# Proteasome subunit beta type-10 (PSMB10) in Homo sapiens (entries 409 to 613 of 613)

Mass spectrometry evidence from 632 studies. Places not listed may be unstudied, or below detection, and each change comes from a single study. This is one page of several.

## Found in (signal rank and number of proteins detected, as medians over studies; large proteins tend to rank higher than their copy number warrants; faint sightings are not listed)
ARPE-19 cells | no. 5300 of 8300 (1 study)
foreskin fibroblasts | no. 5600 of 8800 (1 study)
kidney endothelial cells | no. 5500 of 8500 (1 study)
LNCaP cells | no. 5600 of 8800 (1 study)
fibroblasts (Homo sapiens with Murine respirovirus) | no. 5100 of 7300 (1 study)
PANC-1 cells | no. 5500 of 8400 (1 study)
cardiac endothelial cells | no. 5600 of 8400 (1 study)
NCI-H929 cells | no. 5800 of 8500 (1 study)
lung endothelial cells | no. 5800 of 8500 (1 study)
embryoid bodies | no. 6200 of 8900 (1 study)
SK-MEL-28 cells | no. 7100 of 11000 (1 study)

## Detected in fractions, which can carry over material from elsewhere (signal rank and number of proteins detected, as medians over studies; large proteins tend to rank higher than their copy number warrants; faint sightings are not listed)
THP-1 cells, culture medium | no. 180 of 2000 (1 study)
endometrial tumor, extracellular vesicles | no. 190 of 900 (1 study)
endothelial cells, extracellular vesicles | no. 290 of 1100 (1 study)
nasal epithelial cells, mucus | no. 610 of 4000 (1 study)
bronchial epithelial cells, mucus | no. 620 of 4000 (1 study)
blood serum, depleted of abundant proteins | no. 350 of 1200 (1 study)
ASC52telo cells, extracellular vesicles | no. 670 of 3700 (1 study)
angular gyrus, sarkosyl-insoluble fraction | no. 760 of 4000 (1 study)
3D bone model, culture medium | no. 600 of 2300 (1 study)
LS1034 cells, culture medium | no. 1100 of 5700 (1 study)
LNCaP cells, extracellular vesicles | no. 880 of 3800 (1 study)
SW480 cells, culture medium | no. 1400 of 5100 (1 study)
engineered vascular tissue, soluble extract | no. 2400 of 8100 (1 study)

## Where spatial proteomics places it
cytosol | NCI-H1975 cells, NCI-H2009 cells, NCI-H727 cells, THP-1 cells
proteasome | U2OS cells, CFBE41o- cells

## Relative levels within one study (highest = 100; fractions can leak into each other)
haematopoietic and lymphoid cancer cell lines 100, kidney cancer cell lines 95, upper aerodigestive tract cancer cell lines 69, urinary tract cancer cells 51, down to prostate cancer cell lines 12
HCC70 cells 100, HCC1937 cells 66, HCC1954 cells 65, HCC1187 cells 54, down to SK-BR-3 cells 19
BT-20 cells 100, SUM149PT cells 79, MDA-MB-157 cells 71, HCC38 cells 65, down to T47D cells 28
MDA-MB-231 cells 100, MDA-MB-468 cells 90, HCC1937 cells 88, BT-549 cells 37, down to HCC2157 cells 33
SD-1 cells 100, MM1 cells 80, THP-1 cells 79, PL-21 cells 70, down to UT-7 cells 3
RPMI-7951 cells 100, SK-MEL-3 cells 26, SH-4 cells 12, A375 cells 10, down to G-361 cells 3
TALL-104 cells 100, COG-LL-394h cells 85, COG-LL-356h cells 72, CCRF-SB cells 69, down to A3 cells 24
TT cells 100, SU.86.86 cells 70, KYSE-270 cells 19, COR-L24 cells 10
stromal vascular fraction 100, white adipose tissue 42
SNU-387 cells 100, PH5CH hepatocytes 14, HuH-1 cells 13, HLF cells 10, down to Hep3B cells 1
A431 cells 100, Jurkat cells 92, NCI-H1975 cells 23, SK-MEL-2 cells 16, down to SK-MEL-147 cells 4
SW1990 cells 100, Panc 10.05 cells 73, HPAC cells 56, MIA PaCa-2 cells 44, down to PANC-1 cells 15
SNU-387 cells 100, PH5CH-LTm cells 30, PH5CM-LTb1 cells 26, PH5CH cells 14, down to Hep3B cells 1
NCI-H1975 cells culture medium 100, NCI-H1437 cells culture medium 22, NCI-H23 cells culture medium 17
GIN28 cells membranes 100, GIN8 cells membranes 20
gastric tumor tissue immune cells 100, gastric tumor stroma 40, gastric tumor tissue 37
NOMO-1 cells 100, MOLM-16 cells 19, K562 cells 4
MDA-MB-231 cells 100, MCF10A cells 2, BT-549 cells 1

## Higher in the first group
human 1BR3-hTERT immortalized fibroblasts; 6 Gy irradiation (48 h) vs untreated, in PBRM1 knockout cells: 1.4x (n=2)
human A431 epidermoid carcinoma cells; gefitinib (48 h) vs untreated, both with control siRNA: 1.4x (n=3)
human A549 cells expressing doxycycline-induced V5-tagged proteins; IFNα (500 U/ml, 16 h) vs no IFNα, in V5-EGFP expressing cells: quantified only in EGFP IFN (n=3)
human A549 lung adenocarcinoma cells; bleomycin (60 ug/mL, 72 h) vs DMSO control: 1.9x (n=5)
human A549 cells; influenza A virus infection (18 h) vs mock: 1.6x (n=3)
human A549 lung epithelial cells carrying an ISG15-promoter Renilla reporter (AIR cells); wild-type IFN-beta 10x vs mock: 4.1x (n=3)
human A549 lung epithelial cells carrying an ISG15-promoter Renilla reporter (AIR cells); IFN-beta deltaS13 1x vs mock: 4.5x (n=3)
human A549 lung epithelial cells carrying an ISG15-promoter Renilla reporter (AIR cells); IFN-beta deltaS13 10x vs mock: 8.3x (n=3)
human A549 lung epithelial cells carrying an ISG15-promoter Renilla reporter (AIR cells); IFN-beta deltaS13 vs wild-type IFN-beta, both at 1x dose: 3x (n=3)
human A549-ACE2 cells; SARS-CoV-2 infection (24 h) vs uninfected: 1.4x (n=2)
cultured human aortic endothelial cells; interferon gamma vs untreated: 8.8x (n=2)
ascending colon biopsies from pediatric patients; Crohn's disease affected area vs control: 2.4x (n=32)
human ASC/TERT1 adipose-derived mesenchymal stem cells carrying an empty vector; osteogenic induction for 14 days vs growth medium (day 0), mock control cells: 1.8x (n=3)
human blood outgrowth endothelial cells grown in culture; interferon gamma vs untreated: 9.9x (n=3)
high-abundance-protein-depleted serum from adult humans; COVID-19 patients vs healthy controls: 1.6x (n=7)
concentrated conditioned medium of human bone marrow-derived multipotent stromal cells cultured in serum-free medium; CHIR99021 plus IFN-gamma vs untreated: 1.5x (n=4)
cultured human brain endothelial cells; interferon gamma vs untreated: 11x (n=3)
human Caco-2 cells; TNFa-mix vs untreated: 22x (n=6)
human Caco-2 cells; SARS-CoV-2 infection (24 h) vs mock: 1.4x (n=3)
human Calu-3 cells; SARS-CoV-2 infection (24 h) vs mock: 1.8x (n=3)
human Calu-3 lung adenocarcinoma cells; ancestral SARS-CoV-2 (3 days) vs UV-inactivated ancestral virus: 1.4x (n=3)
human Calu-3 lung adenocarcinoma cells; ancestral SARS-CoV-2 (3 days) vs not infected: 1.4x (n=3)
human Calu-3 lung adenocarcinoma cells; ancestral SARS-CoV-2 (7 days) vs UV-inactivated ancestral virus: 1.4x (n=3)
human Calu-3 lung adenocarcinoma cells; ancestral SARS-CoV-2 (7 days) vs not infected: 1.6x (n=3)
human Calu-3 lung adenocarcinoma cells; alpha variant SARS-CoV-2 (7 days) vs not infected: 1.6x (n=3)
cultured human cardiac endothelial cells; interferon gamma vs untreated: 7.9x (n=3)
colon mucosa from surgical resections of humans; inflamed Crohn's disease vs non-IBD control: 2.1x (n=8)
colorectal cancer patient-derived organoid cells expanded in culture; interferon gamma (600 ng/ml, 48 h) vs DMSO vehicle control: 9.6x (n=3)
cultured human cells (FamC set); Torin vs DMSO: 1.3x (n=4)
embryoid bodies differentiated from human HS980 embryonic stem cells vs human HS980 embryonic stem cells; embryoid body differentiation vs undifferentiated stem cells: 2x (n=3)
pan-cytokeratin-positive keratinocytes laser-microdissected from FFPE skin biopsies of people; DRESS vs healthy skin: 2.3x (n=5)
pan-cytokeratin-positive keratinocytes laser-microdissected from FFPE skin biopsies of people; toxic epidermal necrolysis vs healthy skin: 2x (n=5)
esophageal biopsies from people; active eosinophilic esophagitis vs controls without active disease: 2.4x (n=15)
esophageal biopsies from humans; Barrett's esophagus vs normal esophagus: 3.5x (n=5)
microdissected parenchymal regions of pancreas from pancreatic ductal adenocarcinoma patients; neoplastic parenchyma vs histologically healthy acinar parenchyma: 2.9x (n=9)
frontal cortex tissue homogenates from human donors; cerebral amyloid angiopathy vs non-demented controls (Braak 0-3): 1.7x (n=5)
human GSC456 glioblastoma stem cells; YRDC knockdown vs control knockdown, both in high threonine medium: 1.7x (n=4)
human HAP1 cells; USP18 knockout vs wild type, both treated with IFN: quantified only in KO + IFN (n=3)
human HAP1 cells; IFNα2a vs untreated, in USP18 knockout: quantified only in KO + IFN (n=3)
human HAP1 wild-type cells; IFNγ vs untreated: 9.8x (n=3)
human HAP1 TAP2 knockout cells; IFNγ vs untreated, in TAP2 knockout cells: 6x (n=3)
human HFF-1 foreskin fibroblasts; HCMV infection (48 h) vs mock, in wild-type cells: 2.7x (n=4)
human HFF-1 foreskin fibroblasts; HCMV infection (72 h) vs mock, in wild-type cells: 1.7x (n=4)
human HFF-1 foreskin fibroblasts; HCMV infection (48 h) vs mock, in ZAP knockout cells: 2.5x (n=4)
human HFF-1 foreskin fibroblasts; HCMV infection (72 h) vs mock, in ZAP knockout cells: 1.6x (n=4)
cultured human umbilical vein endothelial cells; interferon gamma vs untreated: 8.1x (n=3)
total lysate of human IMR90 lung fibroblasts; replicative senescent vs proliferative: 1.5x (n=4)
proliferative early-passage human IMR90 lung fibroblasts; serum starvation (0.01% FBS, 1 day) vs complete medium: 1.7x (n=3)
human IMR90 lung fibroblasts; replicative senescence vs proliferative cells: 1.7x (n=4)
infrarenal abdominal aorta tissue from human adults; aneurysm tissue without thrombus vs control aorta: 3x (n=5)
intestinal biopsies (ileum or colon) from newly diagnosed, treatment-naive patients and healthy controls; Crohn's disease vs healthy control: 1.9x (n=67)
small extracellular vesicles from the supernatant of human iPSC-derived astrocytes; TNFα and IL-1β stimulation (14 days) vs unstimulated: 8.1x (n=5)
human induced pluripotent stem cells differentiated into keratinocytes in culture; day 17 of differentiation vs day 0: 7.7x (n=5)
human induced pluripotent stem cells differentiated into keratinocytes in culture; passage 0 vs day 17 of differentiation: 1.7x (n=5)
macrophages differentiated from human induced pluripotent stem cells; IFNγ plus LPS (48 h) vs untreated: 3x (n=3)
macrophages differentiated from human induced pluripotent stem cells; IFNγ plus LPS vs IL-4 (48 h): 2.9x (n=3)
human jejunal enteroids derived from adult stem cells; basal-out suspension culture vs Matrigel culture, both in differentiation medium for 6 days: 2.4x (n=4)
human jejunal enteroids derived from adult stem cells; apical-out suspension culture vs Matrigel culture, both in differentiation medium for 6 days: 2.8x (n=4)
human JeKo-1 mantle cell lymphoma cells with CRISPR activation; CTL019 CAR-T cells (3 days) vs no CAR-T cells, non-targeting control: 2.3x (n=3)
formalin-fixed paraffin-embedded kidney transplant biopsies from patients; polyomavirus BK nephropathy vs stable graft function control: quantified only in BK nephropathy (n=5, technical repeats)
formalin-fixed paraffin-embedded liver tissue from patients with hepatocellular carcinoma; lymphocyte-rich hepatocellular carcinoma vs adjacent normal tissue: 1.9x (n=13)
RIPA-soluble protein fraction of human liver tissue; severe alcohol-related hepatitis vs healthy liver: 2.2x (n=11)
RIPA-insoluble protein fraction of human liver tissue; severe alcohol-related hepatitis vs healthy liver: quantified only in Alcoholic hepatitis (n=11)
RIPA-insoluble protein fraction of human liver tissue; severe alcohol-related hepatitis vs alcohol-related cirrhosis: 1.9x (n=11)
cultured human liver endothelial cells; interferon gamma vs untreated: 5x (n=3)
human LM3 hepatocellular carcinoma cells; MALAT1 knockdown vs negative control: quantified only in MALAT1 knockdown (n=3)
airway cells laser-microdissected from human lung tissue sections; fibrotic honeycomb airways vs non-fibrotic control airways: quantified only in Honeycomb (n=6)
cultured human lung endothelial cells; interferon gamma vs untreated: 7.9x (n=3)
human MD55A3 melanoma cells; IFNγ (250 U/ml, 48 h) vs untreated: 8.7x (n=2)
human MDA-MB-231 breast cancer cells; palbociclib (7 days) vs DMSO, in serum-containing medium: 1.5x (n=2)
serum-free culture medium of human MDA-MB-231 breast cancer cells; palbociclib (7 days) vs DMSO: 1.5x (n=3)
human MDA-MB-231 breast cancer cells vs human MCF-10A breast epithelial cells; MDA-MB-231 triple-negative breast cancer cells vs non-tumorigenic MCF-10A cells: 49x (n=9)
human MDA-MB-231 triple-negative breast cancer cells; radioresistant vs parental (radiosensitive): 3.4x (n=3)
human melanoma cells (total cell lysate); cytokine treatment vs untreated: 8.5x (n=3)
WHO grade I meningioma tumour tissue from patients; formalin-fixed paraffin-embedded vs fresh frozen preservation: 1.8x (n=8)
extracellular vesicles secreted by human MOLM-14 acute myeloid leukemia cells; 100 nM crenolanib vs DMSO control: 1.3x (n=3)
extracellular vesicles secreted by human MOLM-14 acute myeloid leukemia cells; 10 nM crenolanib plus 50 nM HPI-1 vs DMSO control: 1.3x (n=3)
surface proteins of human monocyte-derived macrophages differentiated in culture from CD14+ blood monocytes; interferon gamma (M1 polarisation) vs M-CSF-only control: 3.5x (n=2)
in vitro polarized macrophages derived from blood monocytes of healthy donors; M1 polarization (LPS + IFN-gamma) vs M2 polarization (IL-4 + IL-13): 1.8x (n=3)
human NCI-H1944 lung adenocarcinoma cells; IFN-γ (24 h) vs no IFN-γ, both with negative control siRNA: 2.6x (n=3)
human NCI-H1944 lung adenocarcinoma cells; IFN-γ (48 h) vs no IFN-γ, both with negative control siRNA: 3.2x (n=3)
human NCI-H1944 lung adenocarcinoma cells; IFN-γ (24 h) vs no IFN-γ, both with PTP4A1 siRNA: 2.6x (n=3)
human NCI-H1944 lung adenocarcinoma cells; IFN-γ (48 h) vs no IFN-γ, both with PTP4A1 siRNA: 3.2x (n=3)
human high-grade serous ovarian cancer cells; MEK inhibitor (72 h) vs DMSO: 1.7x (n=3)
human PANC-1 pancreatic cancer cells; RMC-7977 (168 h) vs DMSO: 1.9x (n=3)
human pancreatic ductal adenocarcinoma cells; sotorasib (3 days) vs DMSO: 2x (n=3)
human pancreatic ductal adenocarcinoma cells; sotorasib (5 days) vs DMSO: 1.9x (n=3)
human ReNcell neural stem cells differentiated into neurons; day 18 vs day 0 of neuronal induction, 2D culture: 1.8x (n=2)
primary human retinal endothelial cells; miR-143 mimic vs scrambled control miRNA: 1.9x (n=4)
human RPE1 cells arrested in G1 with palbociclib; palbociclib alone (enlarged) vs palbociclib plus Torin1 for 6 days: 1.9x (n=3)
in vitro differentiated human SGBS adipocytes; 10 µM TBBPA vs DMSO (8 days): 1.8x (n=4)
in vitro differentiated human SGBS adipocytes; 10 µM TCBPA vs DMSO (8 days): 1.7x (n=4)
human SH-SY5Y neuroblastoma cells; differentiation for 10 days vs undifferentiated, wild type: 3.1x (n=3)
human SK-HEP-1 hepatocellular carcinoma cells; 3D culture vs 2D culture: 2x (n=4)
human SNU-C5 colorectal cancer cells; IFNγ priming vs no priming, both infected with EPEC-0 for 2 h: 7.7x (n=2)
human SNU-C5 colorectal cancer cells; IFNγ priming vs no priming, both infected with EPEC-1 for 2 h: 6.3x (n=2)
human SW620 colorectal adenocarcinoma cells vs human SW480 colorectal adenocarcinoma cells; SW620 vs SW480 cells: 1.5x (n=3)
tear fluid collected on Schirmer strips from human adults; Sjögren's syndrome dry eye vs healthy subjects: 2.2x (n=6)
post-mortem middle temporal lobe grey matter from human donors; early-onset Alzheimer's disease vs age-matched cognitively unimpaired younger controls: 2.2x (n=11)
human THP-1 monocytic cells; 40 nM bis-HTE-dd-cGAMP for 18 h vs untreated: 2x (n=4)
human TOV-112D ovarian cancer cells treated with transfection reagent; tRNALeu(TAA) transfection vs no tRNA, both with 100 nM camptothecin: 2.6x (n=3)
human naive pluripotent stem cells differentiated in 2D culture toward trophectoderm; 2% DMSO vs N2B27 medium without DMSO: 1.6x
human U251 glioblastoma cells under continuous temozolomide treatment; temozolomide for 21 days vs untreated: 1.6x (n=5)
human U-2 OS osteosarcoma cells; IFN-γ (24 h) vs untreated control at 24 h: 10x (n=3)

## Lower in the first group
human 22Rv1 prostate cancer cells vs human RWPE-1 benign prostate epithelial cells; 22Rv1 prostate cancer cells vs benign RWPE-1 cells, both in MEM: quantified only in RWPE-1 MEM (n=3)
primary B cells isolated from human peripheral blood and cultured; EBV infection (2 days) vs uninfected: 1.3x (n=3)
sorted CD14++CD16- classical blood monocytes of adults; ARDS vs healthy control: 2.9x (n=4)
adipocytes differentiated in culture from stromal vascular fraction cells of human subcutaneous adipose tissue; rosiglitazone vs solvent control: 1.9x (n=7)
patient-derived GNS166 glioma stem cells cultured as adherent neural stem cell cultures; 5 µM FRB44 vs untreated: 1.9x (n=4)
patient-derived GNS166 glioma stem cells cultured as adherent neural stem cell cultures; 5 µM FRB56 vs untreated: 2x (n=4)
CD34-positive hematopoietic stem cells from mobilized peripheral blood of healthy donors, expanded in vitro; 14 days on 2D polystyrene vs day 0: 1.7x (n=4)
CD34-positive hematopoietic stem cells from mobilized peripheral blood of healthy donors, expanded in vitro; 14 days on 3D PDMS scaffolds vs day 0: 1.6x (n=4)
human induced pluripotent stem cells 201B7 vs human dermal fibroblasts HDF1388 in culture; iPSC 201B7 vs parental dermal fibroblasts: quantified only in Fibroblasts (n=3)
human K562 chronic myeloid leukemia cells and their imatinib-resistant derivative ImR; imatinib-resistant ImR vs parental K562, both drug-free: 1.6x (n=4)
culture medium of human kidney PDGFRβ+ mesenchymal cells; TGF-β1 (48 h) vs untreated: 1.4x (n=3)
culture medium of human kidney PDGFRβ+ mesenchymal cells; TGF-β1 (72 h) vs untreated: 1.4x (n=3)
immortalized human KM155C25 skeletal muscle satellite cells; differentiation day 1 (24 h) vs proliferating myoblasts (day -1): 1.7x (n=3)
immortalized human KM155C25 skeletal muscle satellite cells; differentiation day 2 (48 h) vs proliferating myoblasts (day -1): 1.5x (n=3)
immortalized human KM155C25 skeletal muscle satellite cells; differentiation day 3 (72 h) vs proliferating myoblasts (day -1): 1.9x (n=3)
immortalized human KM155C25 skeletal muscle satellite cells; differentiation day 4 (96 h) vs proliferating myoblasts (day -1): 1.9x (n=3)
liver tissue from patients with hepatocellular carcinoma; hepatocellular carcinoma tumor vs adjacent non-tumor tissue: 1.7x (n=124)
human LNCaP prostate cancer cells vs human RWPE-1 benign prostate epithelial cells; LNCaP prostate cancer cells vs benign RWPE-1 cells, both in MEM: 3.8x (n=3)
human MCF7 breast cancer cells; long-term estrogen-deprived (LTED) vs parental, both serum-starved and unstimulated: 2.2x (n=3)
human MCF7 breast cancer cells; long-term estrogen-deprived (LTED) cells in their own estrogen-free medium vs parental cells in normal medium: 2x (n=3)
human MCF7 breast cancer cells; long-term estrogen deprivation vs parental regular medium: 2x (n=3)
human PC3 prostate cancer cells vs human RWPE-1 benign prostate epithelial cells; PC3 prostate cancer cells vs benign RWPE-1 cells, both in MEM: 1.9x (n=3)
human RWPE-1 benign prostate epithelial cells; KSFM vs MEM culture medium in RWPE-1 cells: 3.7x (n=3)
saliva of adults with stage III grade C periodontitis; 6 months after non-surgical periodontal treatment vs before treatment: 1.6x (n=10)
human SKBR3 cells; 10-fold excess cysteine vs complete medium (24 h): 1.9x (n=3)
human SUM159 breast cancer cells; MZ1-resistant vs parental: 2.4x (n=4)
in vitro stimulated primary human T cells; chronic vs acute stimulation at day 6: 2x (n=3)
in vitro stimulated primary human T cells; chronic vs acute stimulation at day 8: 1.6x (n=3)
human U251 glioblastoma cells; 10 µM ALGERNON (72 h) vs untreated: 1.9x (n=3)
human U-2 OS osteosarcoma cells; CPSF6 knockdown vs non-silencing control, both at 32 °C: 1.5x (n=4)
human UM-Chor1 chordoma cells expressing Cas9; TBXT-inhibiting DARPin D4 vs control DARPin E3_5, both with non-targeting sgRNA: 1.9x (n=3)
human UM-Chor1 chordoma cells expressing Cas9; TBXT-inhibiting DARPin D4 vs control DARPin E3_5, both with IGFBP3 knockout: 1.7x (n=3)

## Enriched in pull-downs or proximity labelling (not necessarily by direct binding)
streptavidin pull-downs from human HCT116 cells; PSMB4-tagged pull-down vs untagged wild-type control, not crosslinked: quantified only in PSMB4 tag (n=3)
streptavidin pull-downs from human HCT116 cells; RPN11-tag pull-down vs untagged wild-type control, both crosslinked: quantified only in RPN11 bait (n=2)
streptavidin pull-downs from human HCT116 cells; RPN11-biotin pull-down vs untagged wild-type control, not crosslinked: quantified only in RPN11 bait (n=2)
streptavidin pull-downs from human HCT116 cells; RPN1-biotin pull-down vs untagged wild-type control, not cross-linked: quantified only in RPN1 tag (n=2)
streptavidin pull-downs from in situ SDA-photo-crosslinked human HCT116 cells; biotin-tagged PSMB4 pull-down vs untagged wild-type control, both crosslinked: quantified only in PSMB4 tagged (n=3)
immunoprecipitates from human JJN3 myeloma cells; anti-DCAF1 pull-down vs IgG pull-down, VPR08 (300)-treated cells: 2.3x (n=3)
normal tumor-adjacent lung tissue of non-small cell lung cancer patients; probe-labelled vs no-probe control, in normal tumor-adjacent tissue: quantified only in NTA probe (n=10)
lung tumor tissue of non-small cell lung cancer patients; probe-labelled vs no-probe control, in tumor tissue: quantified only in Tumor probe (n=10)
anti-galectin-9 immunoprecipitates from human monocyte-derived dendritic cells vs anti-IgG isotype control immunoprecipitates from human monocyte-derived dendritic cells; galectin-9 IP vs isotype IgG IP: quantified only in Gal9 IP (n=3)

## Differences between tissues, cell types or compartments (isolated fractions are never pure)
Homo sapiens A549 cells; late vs early endosomes, infected without amphotericin B: 2.4x higher (n=3)
Homo sapiens; primary adipocytes vs stromal vascular fraction: 5.1x lower (n=7)
archival FFPE triple-negative breast cancer tissue, laser-microdissected cellular neighborhoods; immune-enriched vs tumor-enriched cellular neighborhood: 2.9x higher (n=4)
Homo sapiens CD4+ T cells; nucleus vs cytosol, resting cells: 3.6x lower (n=3)
Homo sapiens CD4+ T cells; membrane/organelle fraction vs cytosol, resting cells: 1.9x lower (n=3)
cortical brain tissue of healthy adult humans; isolated cerebral vessels vs bulk cortical tissue: 11x higher (n=4)
conditioned medium of human DiFi colorectal cancer cells; exomeres vs extracellular vesicle pellet, 2D culture: 4.4x higher (n=3)
conditioned medium of human DiFi colorectal cancer cells; exomeres vs extracellular vesicle pellet, 3D culture: 3.6x higher (n=3)
conditioned medium of human DiFi colorectal cancer cells; supermeres vs extracellular vesicle pellet, 3D culture: quantified only in EV pellet 3D (n=3)
Homo sapiens; HepG2 cells vs PH5CH hepatocytes: 2.4x lower (n=3)
Homo sapiens; monocytes vs CD8+ T cells: 1.5x lower (n=4)
Homo sapiens; subacromial bursa vs supraspinatus tendon: 2.2x higher (n=7)
Homo sapiens; fibroblast-like synoviocytes vs mesenchymal stromal cells: 3.2x higher (n=5)
Homo sapiens; whole adipose tissue vs stromal vascular fraction: 2.3x lower (n=7)

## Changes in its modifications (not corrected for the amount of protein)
S229 phosphorylation (P40306): human cardiac myocytes (HCM) in culture; 10% serum (10 min) vs untreated: 2.6x higher (n=4)
S229 phosphorylation (P40306): human MM.1S multiple myeloma cells; 18 nM carfilzomib (24 h) vs DMSO: 9.4x higher (n=3)